TG 18:2_31:0

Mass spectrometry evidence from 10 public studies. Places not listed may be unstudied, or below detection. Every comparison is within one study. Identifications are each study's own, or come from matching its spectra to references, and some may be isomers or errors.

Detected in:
blood plasma (Homo sapiens); 3 studies
blood serum (Bos taurus); 1 study
blood serum (Homo sapiens); 1 study
umbilical cord blood plasma (Homo sapiens); 1 study
MCF-7 cells (Homo sapiens); 1 study
T-47D cells (Homo sapiens); 1 study
A549 cells (Homo sapiens); 1 study
liver (Mus musculus); 1 study

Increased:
TLR2 ligand (48 h) vs no ligand, both preloaded with acetylated LDL [bone marrow-derived macrophages from male C57BL/6J mice]: 1.7× (n=4)
TLR3 ligand (48 h) vs no ligand, both preloaded with acetylated LDL [bone marrow-derived macrophages from male C57BL/6J mice]: 2.8× (n=4)
TLR4 ligand (48 h) vs no ligand, both preloaded with acetylated LDL [bone marrow-derived macrophages from male C57BL/6J mice]: 5.4× (n=4)
TLR7 ligand (48 h) vs no ligand, both preloaded with acetylated LDL [bone marrow-derived macrophages from male C57BL/6J mice]: 5.2× (n=4)
TLR9 ligand (48 h) vs no ligand, both preloaded with acetylated LDL [bone marrow-derived macrophages from male C57BL/6J mice]: 2× (n=4)
giredestrant plus palbociclib (7 days) vs DMSO [human MCF-7 breast cancer cells]: 2.4× (n=4)

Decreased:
chronic 10% CCl4 vs olive oil control [liver of adult male mice]: 1.9× (n=6)